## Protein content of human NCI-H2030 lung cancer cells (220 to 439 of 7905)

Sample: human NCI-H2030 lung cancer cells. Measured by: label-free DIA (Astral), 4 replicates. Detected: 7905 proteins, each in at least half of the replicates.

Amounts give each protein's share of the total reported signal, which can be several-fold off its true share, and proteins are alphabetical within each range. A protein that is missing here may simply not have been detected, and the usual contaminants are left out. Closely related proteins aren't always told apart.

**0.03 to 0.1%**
- AARS1 Alanine--tRNA ligase, cytoplasmic
- ABCD3 ATP-binding cassette sub-family D member 3
- ACAT1 Acetyl-CoA acetyltransferase, mitochondrial
- ACLY ATP-citrate synthase
- ACOT7 Cytosolic acyl coenzyme A thioester hydrolase
- ACTN4 Alpha-actinin-4
- ACTR2 Actin-related protein 2
- AHNAK Neuroblast differentiation-associated protein AHNAK
- AHSA1 Activator of 90 kDa heat shock protein ATPase homolog 1
- AKAP12 A-kinase anchor protein 12
- ANP32A Acidic leucine-rich nuclear phosphoprotein 32 family member A
- ANP32B Acidic leucine-rich nuclear phosphoprotein 32 family member B
- ANXA6 Annexin A6
- ARF1/ARF3 ADP-ribosylation factor 1
- ARF4 ADP-ribosylation factor 4
- ARPC1B Actin-related protein 2/3 complex subunit 1B
- ARPC5 Actin-related protein 2/3 complex subunit 5
- ATIC Bifunctional purine biosynthesis protein ATIC
- ATP5F1C ATP synthase F(1) complex subunit gamma, mitochondrial
- ATP5F1D ATP synthase F(1) complex subunit delta, mitochondrial
- ATP5PB ATP synthase peripheral stalk subunit b, mitochondrial
- BCAP31 B-cell receptor-associated protein 31
- BTF3 Transcription factor BTF3
- BZW1 eIF5-mimic protein 2
- BZW2 eIF5-mimic protein 1
- CALM1/CALM2/CALM3 Calmodulin-1
- CANX Calnexin
- CAPZA1 F-actin-capping protein subunit alpha-1
- CAPZB F-actin-capping protein subunit beta
- CARM1 Histone-arginine methyltransferase CARM1
- CAV1 Caveolin-1
- CAVIN1 Caveolae-associated protein 1
- CBX3 Chromobox protein homolog 3
- CCNB1 G2/mitotic-specific cyclin-B1
- CCT3 T-complex protein 1 subunit gamma
- CCT7 T-complex protein 1 subunit eta
- CLTC Clathrin heavy chain 1
- COMT Catechol O-methyltransferase
- COX4I1 Cytochrome c oxidase subunit 4 isoform 1, mitochondrial
- CPNE1 Copine-1
- CPS1 Carbamoyl-phosphate synthase [ammonia], mitochondrial
- CROCC Rootletin
- CS Citrate synthase, mitochondrial
- CSRP1 Cysteine and glycine-rich protein 1
- CTTN Src substrate cortactin
- CYCS Cytochrome c
- DARS1 Aspartate--tRNA ligase, cytoplasmic
- DDX21 Nucleolar RNA helicase 2
- DHX9 ATP-dependent RNA helicase A
- DLD Dihydrolipoyl dehydrogenase, mitochondrial
- DLST Dihydrolipoyllysine-residue succinyltransferase component of 2-oxoglutarate dehydrogenase complex, mitochondrial
- DNAJA2 DnaJ homolog subfamily A member 2
- DNPH1 5-hydroxymethyl-dUMP N-hydrolase
- DYNC1H1 Cytoplasmic dynein 1 heavy chain 1
- DYNC1I2 Cytoplasmic dynein 1 intermediate chain 2
- EIF2S1 Eukaryotic translation initiation factor 2 subunit 1
- EIF2S2 Eukaryotic translation initiation factor 2 subunit 2
- EIF2S3/EIF2S3B Eukaryotic translation initiation factor 2 subunit 3
- EIF3D Eukaryotic translation initiation factor 3 subunit D
- EIF3G Eukaryotic translation initiation factor 3 subunit G
- EIF3I Eukaryotic translation initiation factor 3 subunit I
- EIF4A3 Eukaryotic initiation factor 4A-III
- EIF6 Eukaryotic translation initiation factor 6
- ELAVL1 ELAV-like protein 1
- ELOC Elongin-C
- FASN Fatty acid synthase
- FBL rRNA 2'-O-methyltransferase fibrillarin
- FDPS Farnesyl pyrophosphate synthase
- FKBP3 Peptidyl-prolyl cis-trans isomerase FKBP3
- FKBP4 Peptidyl-prolyl cis-trans isomerase FKBP4
- FUS RNA-binding protein FUS
- G3BP1 Ras GTPase-activating protein-binding protein 1
- GART Trifunctional purine biosynthetic protein adenosine-3
- GLO1 Lactoylglutathione lyase
- GSPT1/GSPT2 Eukaryotic peptide chain release factor GTP-binding subunit ERF3A
- GSR Glutathione reductase, mitochondrial
- GSS Glutathione synthetase
- H1-4 Histone H1.4
- H2AX Histone H2AX
- H3-4/H3-3A/H3C1/… Histone H3.1t
- HADHA Trifunctional enzyme subunit alpha, mitochondrial
- HDGF Hepatoma-derived growth factor
- HM13 Signal peptide peptidase
- HMGN1 Non-histone chromosomal protein HMG-14
- HNRNPA0 Heterogeneous nuclear ribonucleoprotein A0
- HNRNPAB Heterogeneous nuclear ribonucleoprotein A/B
- HNRNPC Heterogeneous nuclear ribonucleoproteins C1/C2
- HNRNPD Heterogeneous nuclear ribonucleoprotein D0
- HNRNPDL Heterogeneous nuclear ribonucleoprotein D-like
- HNRNPF Heterogeneous nuclear ribonucleoprotein F
- HSP90B1 Endoplasmin
- HSPA4 Heat shock 70 kDa protein 4
- IDH1 Isocitrate dehydrogenase [NADP] cytoplasmic
- IDH2 Isocitrate dehydrogenase [NADP], mitochondrial
- ILF2 Interleukin enhancer-binding factor 2
- ILF3 Interleukin enhancer-binding factor 3
- IMPDH2 Inosine-5'-monophosphate dehydrogenase 2
- ISYNA1 Inositol-3-phosphate synthase 1
- ITGB1 Integrin beta-1
- KPNB1 Importin subunit beta-1
- KRT18 Keratin, type I cytoskeletal 18
- KRT8 Keratin, type II cytoskeletal 8
- LANCL1 Glutathione S-transferase LANCL1
- LMNB1 Lamin-B1
- LRPPRC Leucine-rich PPR motif-containing protein, mitochondrial
- LRRC59 Leucine-rich repeat-containing protein 59
- MAT2A S-adenosylmethionine synthase isoform type-2
- MCM4 DNA replication licensing factor MCM4
- MT-CO2 Cytochrome c oxidase subunit 2
- MYL6 Myosin light polypeptide 6
- MYL9/MYL12B/MYL12A Myosin regulatory light polypeptide 9
- NACA Nascent polypeptide-associated complex subunit alpha, muscle-specific form
- NARS1 Asparagine--tRNA ligase, cytoplasmic
- NEDD8 Ubiquitin-like protein NEDD8
- NUDC Nuclear migration protein nudC
- P3H2 Prolyl 3-hydroxylase 2
- PABPC1/PABPC3 Polyadenylate-binding protein 1
- PABPC1L/PABPC1/PABPC5 Polyadenylate-binding protein 1-like
- PAICS Bifunctional phosphoribosylaminoimidazole carboxylase/phosphoribosylaminoimidazole succinocarboxamide synthetase
- PARK7 Parkinson disease protein 7
- PARP1 Poly [ADP-ribose] polymerase 1
- PCBP1 Poly(rC)-binding protein 1
- PCBP2 Poly(rC)-binding protein 2
- PCNA Proliferating cell nuclear antigen
- PDIA4 Protein disulfide-isomerase A4
- PFN2 Profilin-2
- PHB1 Prohibitin 1
- PIR Pirin
- PLIN3 Perilipin-3
- POLD1 DNA polymerase delta catalytic subunit
- PPP1CB/PPP1CA/PPP1CC Serine/threonine-protein phosphatase PP1-beta catalytic subunit
- PPP2CA/PPP2CB Serine/threonine-protein phosphatase 2A catalytic subunit alpha isoform
- PPP2R1A Serine/threonine-protein phosphatase 2A 65 kDa regulatory subunit A alpha isoform
- PRKACB/PRKACA cAMP-dependent protein kinase catalytic subunit beta
- PRKDC DNA-dependent protein kinase catalytic subunit
- PSMA1 Proteasome subunit alpha type-1
- PSMA2 Proteasome subunit alpha type-2
- PSMA3 Proteasome subunit alpha type-3
- PSMA5 Proteasome subunit alpha type-5
- PSMA6 Proteasome subunit alpha type-6
- PSMA7 Proteasome subunit alpha type-7
- PSMB1 Proteasome subunit beta type-1
- PSMB2 Proteasome subunit beta type-2
- PSMB7 Proteasome subunit beta type-7
- PSMC1 26S proteasome regulatory subunit 4
- PSMD2 26S proteasome non-ATPase regulatory subunit 2
- PSME1 Proteasome activator complex subunit 1
- PSME2 Proteasome activator complex subunit 2
- PTBP1 Polypyrimidine tract-binding protein 1
- RAB10 Ras-related protein Rab-10
- RAB1A Ras-related protein Rab-1A
- RAC1/RAC3/RAC2 Ras-related C3 botulinum toxin substrate 1
- RAD23B UV excision repair protein RAD23 homolog B
- RBBP7/RBBP4 Histone-binding protein RBBP7
- RPL27A Large ribosomal subunit protein uL15
- RPL32 Large ribosomal subunit protein eL32
- RPL36 Large ribosomal subunit protein eL36
- RPL37 Large ribosomal subunit protein eL37
- RPL9 Large ribosomal subunit protein uL6
- RPN1 Dolichyl-diphosphooligosaccharide--protein glycosyltransferase subunit 1
- RPS10 Small ribosomal subunit protein eS10
- RPS15 Small ribosomal subunit protein uS19
- RPS17 Small ribosomal subunit protein eS17
- RPS24 Small ribosomal subunit protein eS24
- RPS29 Small ribosomal subunit protein uS14
- RPS5 Small ribosomal subunit protein uS7
- RUVBL1 RuvB-like 1
- RUVBL2 RuvB-like 2
- S100A6 Protein S100-A6
- SEPTIN2 Septin-2
- SERPINH1 Serpin H1
- SFPQ Splicing factor, proline- and glutamine-rich
- SH3BGRL3 SH3 domain-binding glutamic acid-rich-like protein 3
- SLC25A3 Solute carrier family 25 member 3
- SLC25A5 ADP/ATP translocase 2
- SLC25A6 ADP/ATP translocase 3
- SLC2A4RG SLC2A4 regulator
- SND1 Staphylococcal nuclease domain-containing protein 1
- SNRPD2 Small nuclear ribonucleoprotein Sm D2
- SNRPD3 Small nuclear ribonucleoprotein Sm D3
- SOD1 Superoxide dismutase [Cu-Zn]
- SRP14 Signal recognition particle 14 kDa protein
- SRP9 Signal recognition particle 9 kDa protein
- SRSF1 Serine/arginine-rich splicing factor 1
- SRSF3 Serine/arginine-rich splicing factor 3
- SRSF7 Serine/arginine-rich splicing factor 7
- SSB Lupus La protein
- ST13P4/ST13P5/ST13 Putative protein FAM10A4
- STMN1 Stathmin
- STMN2 Stathmin-2
- SUMO1P1/SUMO1 Small ubiquitin-related modifier 5
- SUMO2 Small ubiquitin-related modifier 2
- SUMO3/SUMO2/SUMO4 Small ubiquitin-related modifier 3
- SUPT16H FACT complex subunit SPT16
- SYNCRIP Heterogeneous nuclear ribonucleoprotein Q
- TAF15 TATA-binding protein-associated factor 2N
- TALDO1 Transaldolase
- TARS1 Threonine--tRNA ligase 1, cytoplasmic
- TBCB Tubulin-folding cofactor B
- TCP1 T-complex protein 1 subunit alpha
- TFG Protein TFG
- TGM2 Protein-glutamine gamma-glutamyltransferase 2
- TIMM50 Mitochondrial import inner membrane translocase subunit TIM50
- TMEM109 Voltage-gated monoatomic cation channel TMEM109
- TPD52L2 Tumor protein D54
- TPT1 Translationally-controlled tumor protein
- TRIM28 Transcription intermediary factor 1-beta
- TUBA8/TUBA1C/TUBA3E/… Tubulin alpha-8 chain
- TXNDC5 Thioredoxin domain-containing protein 5
- UBA1 Ubiquitin-like modifier-activating enzyme 1
- UBE2N/UBE2NL Ubiquitin-conjugating enzyme E2 N
- UGDH UDP-glucose 6-dehydrogenase
- UQCRC1 Cytochrome b-c1 complex subunit 1, mitochondrial
- UQCRC2 Cytochrome b-c1 complex subunit 2, mitochondrial
- USP5 Ubiquitin carboxyl-terminal hydrolase 5
- VAPB Vesicle-associated membrane protein-associated protein B/C
- VARS1 Valine--tRNA ligase
- VCL Vinculin
- VCP Transitional endoplasmic reticulum ATPase
- XRCC5 X-ray repair cross-complementing protein 5